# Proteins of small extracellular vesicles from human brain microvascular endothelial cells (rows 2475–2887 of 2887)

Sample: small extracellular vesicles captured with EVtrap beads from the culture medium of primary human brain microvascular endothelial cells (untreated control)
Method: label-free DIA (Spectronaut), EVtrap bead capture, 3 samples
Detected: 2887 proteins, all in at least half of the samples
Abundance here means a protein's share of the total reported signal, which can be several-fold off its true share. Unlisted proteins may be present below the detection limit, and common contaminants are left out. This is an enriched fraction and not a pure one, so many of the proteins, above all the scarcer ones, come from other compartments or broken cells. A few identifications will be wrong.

PHAX — 3.1 ppm
NDRG3 — 3 ppm, detected in 2 of 3
SEL1L — 3 ppm, detected in 2 of 3
WASHC4 — 3 ppm, detected in 2 of 3
TMEM2 — 3 ppm, detected in 2 of 3
HMGCS1 — 3 ppm
AKT3 — 3 ppm
UBQLN1 — 3 ppm
SRGAP2 — 3 ppm
TIMM44 — 3 ppm
SLC44A1 — 3 ppm
ALG2 — 3 ppm
ASNS — 3 ppm
NDUFA10 — 2.9 ppm, detected in 2 of 3
RAB23 — 2.9 ppm, detected in 2 of 3
ACP2 — 2.9 ppm
CISD1 — 2.9 ppm
ATG5 — 2.9 ppm
CORO7 — 2.9 ppm, detected in 2 of 3
ODR4 — 2.9 ppm
CNRIP1 — 2.9 ppm, detected in 2 of 3
DCUN1D5 — 2.9 ppm
ATP13A1 — 2.9 ppm
COX7A2L — 2.9 ppm, detected in 2 of 3
IPO8 — 2.9 ppm
ARAP1 — 2.8 ppm, detected in 2 of 3
JPT1 — 2.8 ppm
SUGT1 — 2.8 ppm, detected in 2 of 3
OPA3 — 2.8 ppm
XXYLT1 — 2.8 ppm, detected in 2 of 3
NTMT1 — 2.8 ppm
STRN3 — 2.8 ppm, detected in 2 of 3
FKBP2 — 2.8 ppm
ADPGK — 2.8 ppm
TRIP12 — 2.8 ppm
RRP15 — 2.8 ppm, detected in 2 of 3
NEXN — 2.8 ppm
RUFY1 — 2.8 ppm, detected in 2 of 3
AAMP — 2.8 ppm, detected in 2 of 3
XYLT2 — 2.8 ppm
TRIM47 — 2.8 ppm, detected in 2 of 3
RAD23A — 2.8 ppm
MYLK — 2.8 ppm
VPS52 — 2.7 ppm, detected in 2 of 3
SHPK — 2.7 ppm
MFN2 — 2.7 ppm, detected in 2 of 3
AGFG1 — 2.7 ppm, detected in 2 of 3
SF3A2 — 2.7 ppm
RPIA — 2.7 ppm, detected in 2 of 3
MAVS — 2.7 ppm
WLS — 2.7 ppm
TLDC1 — 2.7 ppm
CDK2 — 2.7 ppm, detected in 2 of 3
CNOT3 — 2.7 ppm
CYB5R1 — 2.7 ppm
MECR — 2.7 ppm, detected in 2 of 3
TANC1 — 2.7 ppm, detected in 2 of 3
STK38 — 2.7 ppm
P3H4 — 2.7 ppm
NEDD8 — 2.7 ppm
DKK3 — 2.6 ppm, detected in 2 of 3
PUM1 — 2.6 ppm, detected in 2 of 3
PPCS — 2.6 ppm, detected in 2 of 3
FAT1 — 2.6 ppm, detected in 2 of 3
DCTN5 — 2.6 ppm
BCL10 — 2.6 ppm, detected in 2 of 3
TAGLN — 2.6 ppm, detected in 2 of 3
ANP32B — 2.6 ppm, detected in 2 of 3
YIPF4 — 2.6 ppm
EPHA2 — 2.6 ppm
UBXN1 — 2.6 ppm, detected in 2 of 3
SEMA7A — 2.6 ppm
KPNA1 — 2.6 ppm
PSMA2 — 2.6 ppm, detected in 2 of 3
GLMN — 2.6 ppm, detected in 2 of 3
TSPAN15 — 2.6 ppm
GXYLT1 — 2.6 ppm
PLRG1 — 2.5 ppm, detected in 2 of 3
LPCAT1 — 2.5 ppm
CUL4A — 2.5 ppm
LYN — 2.5 ppm
TRIM3 — 2.5 ppm
PIEZO1 — 2.5 ppm
MRPL18 — 2.5 ppm, detected in 2 of 3
MAN1B1 — 2.5 ppm, detected in 2 of 3
BCS1L — 2.5 ppm, detected in 2 of 3
KDM2A — 2.5 ppm
SNCA — 2.5 ppm, detected in 2 of 3
MRPS17 — 2.5 ppm, detected in 2 of 3
EXOG — 2.4 ppm
MYO5A — 2.4 ppm
PDHX — 2.4 ppm, detected in 2 of 3
MTR — 2.4 ppm
TOMM5 — 2.4 ppm
ELOVL1 — 2.4 ppm, detected in 2 of 3
LUC7L3 — 2.4 ppm
SCFD2 — 2.4 ppm
EP300/CREBBP — 2.4 ppm, detected in 2 of 3
OGT — 2.4 ppm
NCBP3 — 2.4 ppm, detected in 2 of 3
DNAJC1 — 2.4 ppm
LRBA — 2.4 ppm
PDXK — 2.4 ppm
BTF3L4 — 2.4 ppm, detected in 2 of 3
ABHD12 — 2.4 ppm
CLPTM1L — 2.4 ppm
MICAL1 — 2.4 ppm
CANT1 — 2.4 ppm, detected in 2 of 3
SLC25A18 — 2.4 ppm, detected in 2 of 3
CHAMP1 — 2.3 ppm
PTPN9 — 2.3 ppm
GAA — 2.3 ppm, detected in 2 of 3
HAT1 — 2.3 ppm, detected in 2 of 3
CCNK — 2.3 ppm
TBC1D24 — 2.3 ppm
RHOT2 — 2.3 ppm
PSMB5 — 2.3 ppm, detected in 2 of 3
TMLHE — 2.3 ppm
EGLN1 — 2.3 ppm
UBQLN2 — 2.3 ppm
PYCR2 — 2.2 ppm
ROMO1 — 2.2 ppm, detected in 2 of 3
PACS2 — 2.2 ppm
ACACA — 2.2 ppm
ATP1B1 — 2.2 ppm
ACBD3 — 2.2 ppm
SUGP1 — 2.2 ppm, detected in 2 of 3
TMX4 — 2.2 ppm
PIK3R1 — 2.2 ppm
CDK5 — 2.2 ppm
SEC24B — 2.2 ppm
GOLGA3 — 2.2 ppm, detected in 2 of 3
HYPK — 2.2 ppm, detected in 2 of 3
VPS13A — 2.2 ppm
MRPS34 — 2.2 ppm
TDP1 — 2.2 ppm
MRPL3 — 2.2 ppm, detected in 2 of 3
HECTD3 — 2.1 ppm
HS1BP3 — 2.1 ppm, detected in 2 of 3
ERLIN1 — 2.1 ppm, detected in 2 of 3
EPN1 — 2.1 ppm, detected in 2 of 3
SCO1 — 2.1 ppm, detected in 2 of 3
DCBLD2 — 2.1 ppm, detected in 2 of 3
RPS6KA4 — 2.1 ppm
AEBP1 — 2.1 ppm, detected in 2 of 3
LRCH1 — 2.1 ppm, detected in 2 of 3
SURF1 — 2.1 ppm
NIFK — 2.1 ppm, detected in 2 of 3
ABHD16A — 2.1 ppm
ISG15 — 2.1 ppm
MBD3 — 2.1 ppm
EPM2AIP1 — 2.1 ppm, detected in 2 of 3
GABARAPL2 — 2.1 ppm
TNFAIP8 — 2.1 ppm, detected in 2 of 3
XPO4 — 2 ppm, detected in 2 of 3
CSNK1D — 2 ppm
UBE3A — 2 ppm
LAMTOR5 — 2 ppm, detected in 2 of 3
SLC1A5 — 2 ppm, detected in 2 of 3
TBCC — 2 ppm, detected in 2 of 3
TNS2 — 2 ppm, detected in 2 of 3
MROH1 — 2 ppm
CIRBP — 2 ppm, detected in 2 of 3
GOLPH3 — 2 ppm
FSD1 — 2 ppm, detected in 2 of 3
PTDSS1 — 2 ppm
DGKA — 2 ppm, detected in 2 of 3
FN3KRP — 2 ppm, detected in 2 of 3
TGFB1I1 — 1.9 ppm
POLR2H — 1.9 ppm
LZIC — 1.9 ppm
DHX57 — 1.9 ppm
LRCH3 — 1.9 ppm
SLC43A3 — 1.9 ppm, detected in 2 of 3
SCOC — 1.9 ppm, detected in 2 of 3
ASPSCR1 — 1.9 ppm
COLEC12 — 1.9 ppm
SRSF5 — 1.9 ppm, detected in 2 of 3
MARK2 — 1.9 ppm
MCL1 — 1.9 ppm
MED23 — 1.9 ppm
BRIX1 — 1.9 ppm
SLC7A5 — 1.9 ppm, detected in 2 of 3
PPP1R8 — 1.9 ppm
DHFR — 1.9 ppm, detected in 2 of 3
UBA5 — 1.9 ppm, detected in 2 of 3
CDC23 — 1.8 ppm, detected in 2 of 3
GORASP2 — 1.8 ppm, detected in 2 of 3
STAG2 — 1.8 ppm
RAVER1 — 1.8 ppm
CARHSP1 — 1.8 ppm, detected in 2 of 3
USP47 — 1.8 ppm, detected in 2 of 3
NAA40 — 1.8 ppm, detected in 2 of 3
ABI2 — 1.8 ppm, detected in 2 of 3
ITPR2 — 1.8 ppm, detected in 2 of 3
P4HA2 — 1.8 ppm
SRPK1 — 1.8 ppm, detected in 2 of 3
PNPLA6 — 1.8 ppm
ATP9A — 1.8 ppm
SUMF1 — 1.8 ppm
PURB — 1.8 ppm, detected in 2 of 3
PPP2R5A — 1.8 ppm, detected in 2 of 3
RAB4A — 1.8 ppm, detected in 2 of 3
STAG1 — 1.8 ppm
GSTT1 — 1.8 ppm
EXOC8 — 1.8 ppm, detected in 2 of 3
MTA1 — 1.7 ppm, detected in 2 of 3
TMEM205 — 1.7 ppm, detected in 2 of 3
CD99 — 1.7 ppm, detected in 2 of 3
PAWR — 1.7 ppm, detected in 2 of 3
IFI35 — 1.7 ppm
WASHC2A/WASHC2C — 1.7 ppm, detected in 2 of 3
LIG3 — 1.7 ppm, detected in 2 of 3
CAPN7 — 1.7 ppm, detected in 2 of 3
ERC1 — 1.7 ppm, detected in 2 of 3
PIH1D1 — 1.7 ppm
POLR2E — 1.7 ppm, detected in 2 of 3
TAP2 — 1.7 ppm
TRAPPC4 — 1.7 ppm, detected in 2 of 3
MTMR12 — 1.7 ppm, detected in 2 of 3
ABCB10 — 1.7 ppm, detected in 2 of 3
DCHS1 — 1.7 ppm, detected in 2 of 3
DNAJC11 — 1.7 ppm, detected in 2 of 3
SLC2A1 — 1.7 ppm
PTPRS — 1.7 ppm
SRR — 1.7 ppm
FUCA2 — 1.7 ppm, detected in 2 of 3
NUP133 — 1.6 ppm
TOX4 — 1.6 ppm
RPF2 — 1.6 ppm
SCLY — 1.6 ppm, detected in 2 of 3
ATG16L1 — 1.6 ppm, detected in 2 of 3
STAT5A — 1.6 ppm, detected in 2 of 3
FAHD1 — 1.6 ppm, detected in 2 of 3
RIOX1 — 1.6 ppm
THOC7 — 1.6 ppm
TGFBRAP1 — 1.6 ppm, detected in 2 of 3
MON2 — 1.6 ppm, detected in 2 of 3
MRPL11 — 1.6 ppm, detected in 2 of 3
EIF2D — 1.5 ppm
RNF40 — 1.5 ppm
KATNAL1 — 1.5 ppm, detected in 2 of 3
PSMB3 — 1.5 ppm
HIP1 — 1.5 ppm, detected in 2 of 3
SLC12A9 — 1.5 ppm, detected in 2 of 3
NUP155 — 1.5 ppm
RDH14 — 1.5 ppm, detected in 2 of 3
RBBP4 — 1.5 ppm, detected in 2 of 3
CDK2AP1 — 1.5 ppm, detected in 2 of 3
DDX50 — 1.5 ppm
TGOLN2 — 1.4 ppm
CNOT9 — 1.4 ppm
ABHD10 — 1.4 ppm
TCEAL5/TCEAL3 — 1.4 ppm, detected in 2 of 3
ANO6 — 1.4 ppm, detected in 2 of 3
GGPS1 — 1.4 ppm
UPP1 — 1.4 ppm
RP2 — 1.4 ppm, detected in 2 of 3
ABCD3 — 1.4 ppm, detected in 2 of 3
SNX18 — 1.4 ppm
RAB12 — 1.4 ppm, detected in 2 of 3
SKIV2L — 1.4 ppm, detected in 2 of 3
NDUFB7 — 1.4 ppm, detected in 2 of 3
ERH — 1.4 ppm, detected in 2 of 3
MCCC2 — 1.4 ppm
LAMA5 — 1.4 ppm, detected in 2 of 3
MOB4 — 1.4 ppm, detected in 2 of 3
NDUFAF4 — 1.4 ppm
METTL13 — 1.3 ppm
ATG4B — 1.3 ppm, detected in 2 of 3
CHMP4A — 1.3 ppm
PEA15 — 1.3 ppm, detected in 2 of 3
MRPL10 — 1.3 ppm, detected in 2 of 3
MAGED2 — 1.3 ppm, detected in 2 of 3
STRN — 1.3 ppm, detected in 2 of 3
SART1 — 1.3 ppm, detected in 2 of 3
APOOL — 1.3 ppm, detected in 2 of 3
MYD88 — 1.3 ppm, detected in 2 of 3
SLC16A3 — 1.3 ppm
NDUFAB1 — 1.3 ppm, detected in 2 of 3
SPATS2 — 1.3 ppm, detected in 2 of 3
LRSAM1 — 1.3 ppm
RANBP10 — 1.2 ppm, detected in 2 of 3
MYO1D — 1.2 ppm, detected in 2 of 3
CDC42BPA — 1.2 ppm, detected in 2 of 3
RBM10 — 1.2 ppm, detected in 2 of 3
ALG11 — 1.2 ppm, detected in 2 of 3
ITGB3 — 1.2 ppm
ZC3HAV1L — 1.2 ppm, detected in 2 of 3
DCK — 1.2 ppm
NUBP2 — 1.2 ppm, detected in 2 of 3
P4HA1 — 1.2 ppm
VPS51 — 1.2 ppm
WASHC5 — 1.2 ppm
RBM15 — 1.2 ppm
PPIL4 — 1.2 ppm, detected in 2 of 3
TNFRSF10B — 1.2 ppm
NUP188 — 1.1 ppm
LRWD1 — 1.1 ppm
MYO1E — 1.1 ppm, detected in 2 of 3
BST2 — 1.1 ppm, detected in 2 of 3
NBAS — 1.1 ppm
RBMXL1 — 1.1 ppm, detected in 2 of 3
WDR6 — 1.1 ppm, detected in 2 of 3
MSMO1 — 1.1 ppm, detected in 2 of 3
COIL — 1.1 ppm
RAPH1 — 1.1 ppm
ERBIN — 1.1 ppm, detected in 2 of 3
DDX56 — 1.1 ppm
MED1 — 1.1 ppm
KDM1A — 1.1 ppm, detected in 2 of 3
SPAG9 — 1 ppm, detected in 2 of 3
FNBP4 — 1 ppm, detected in 2 of 3
CNOT11 — 1 ppm, detected in 2 of 3
FAM160B1 — 1 ppm
PRPF31 — 1 ppm, detected in 2 of 3
SLC12A4 — 1 ppm, detected in 2 of 3
ZCCHC3 — 1 ppm, detected in 2 of 3
KIF13A — 1 ppm
PIK3C2A — 1 ppm
MX1 — 1 ppm, detected in 2 of 3
FUK — 1 ppm
DBT — 1 ppm
GLYR1 — 1 ppm, detected in 2 of 3
CWC15 — 1 ppm
UBE2K — 0.99 ppm, detected in 2 of 3
SPG20 — 0.99 ppm, detected in 2 of 3
PUM3 — 0.98 ppm, detected in 2 of 3
KIAA1468 — 0.97 ppm, detected in 2 of 3
CHMP2B — 0.96 ppm, detected in 2 of 3
RIPOR1 — 0.95 ppm, detected in 2 of 3
METTL3 — 0.95 ppm, detected in 2 of 3
ADD1 — 0.94 ppm
ASRGL1 — 0.93 ppm
SYNE3 — 0.91 ppm, detected in 2 of 3
WDR33 — 0.9 ppm, detected in 2 of 3
MTM1 — 0.9 ppm, detected in 2 of 3
COG7 — 0.9 ppm, detected in 2 of 3
NDE1 — 0.9 ppm, detected in 2 of 3
MRPL47 — 0.9 ppm
DHX16 — 0.89 ppm
NCDN — 0.89 ppm, detected in 2 of 3
INTS6 — 0.88 ppm
SCRIB — 0.86 ppm
BAG5 — 0.85 ppm
MRPS35 — 0.85 ppm
PPP6R3 — 0.84 ppm, detected in 2 of 3
NLRX1 — 0.84 ppm
ASCC1 — 0.83 ppm
SEC16A — 0.83 ppm, detected in 2 of 3
HDAC7 — 0.82 ppm
LGALS8 — 0.82 ppm
MIOS — 0.81 ppm, detected in 2 of 3
WDR12 — 0.77 ppm, detected in 2 of 3
TEX10 — 0.77 ppm
OSBPL11 — 0.76 ppm, detected in 2 of 3
RAB3GAP1 — 0.76 ppm
RTL8C — 0.75 ppm, detected in 2 of 3
RBBP5 — 0.75 ppm
VAV2 — 0.74 ppm, detected in 2 of 3
TCF25 — 0.74 ppm, detected in 2 of 3
PNO1 — 0.74 ppm
TMPPE — 0.72 ppm, detected in 2 of 3
APEH — 0.72 ppm, detected in 2 of 3
STK11IP — 0.71 ppm, detected in 2 of 3
FBXL18 — 0.71 ppm, detected in 2 of 3
PHPT1 — 0.7 ppm, detected in 2 of 3
TPRG1L — 0.68 ppm
UBTD1 — 0.66 ppm, detected in 2 of 3
NSA2 — 0.66 ppm
DNAAF5 — 0.65 ppm, detected in 2 of 3
TMEM206 — 0.62 ppm, detected in 2 of 3
ERAP2 — 0.6 ppm, detected in 2 of 3
INPP1 — 0.59 ppm, detected in 2 of 3
TTC38 — 0.58 ppm
UBR5 — 0.57 ppm
GYS1 — 0.57 ppm, detected in 2 of 3
TMA7 — 0.56 ppm, detected in 2 of 3
ITM2B — 0.55 ppm, detected in 2 of 3
SNX4 — 0.54 ppm, detected in 2 of 3
ADGRG1 — 0.54 ppm, detected in 2 of 3
QRICH1 — 0.53 ppm, detected in 2 of 3
PPOX — 0.52 ppm
RPRD2 — 0.51 ppm
TOE1 — 0.51 ppm, detected in 2 of 3
ADO — 0.5 ppm, detected in 2 of 3
TBC1D22A — 0.5 ppm
ARVCF — 0.5 ppm, detected in 2 of 3
ALDH3A2 — 0.49 ppm, detected in 2 of 3
GEMIN8 — 0.48 ppm
VPS50 — 0.48 ppm, detected in 2 of 3
MRPL21 — 0.47 ppm, detected in 2 of 3
CDH6 — 0.47 ppm, detected in 2 of 3
INTS14 — 0.45 ppm, detected in 2 of 3
MTOR — 0.45 ppm
NAGLU — 0.45 ppm, detected in 2 of 3
APAF1 — 0.43 ppm, detected in 2 of 3
SLC12A2 — 0.42 ppm, detected in 2 of 3
CHMP7 — 0.41 ppm, detected in 2 of 3
PDS5B — 0.4 ppm, detected in 2 of 3
BCR — 0.4 ppm, detected in 2 of 3
OSBPL8 — 0.39 ppm, detected in 2 of 3
STK4 — 0.37 ppm, detected in 2 of 3
NCOA7 — 0.33 ppm, detected in 2 of 3
ARMCX2 — 0.32 ppm, detected in 2 of 3
KIF13B — 0.3 ppm, detected in 2 of 3
CHPF2 — 0.28 ppm, detected in 2 of 3
XAB2 — 0.24 ppm, detected in 2 of 3
GNAI3 — 0.22 ppm, detected in 2 of 3
GNAI1 — 0.22 ppm, detected in 2 of 3
CLCN7 — 0.22 ppm, detected in 2 of 3
ORC4 — 0.2 ppm, detected in 2 of 3
CDK11B — 0.19 ppm, detected in 2 of 3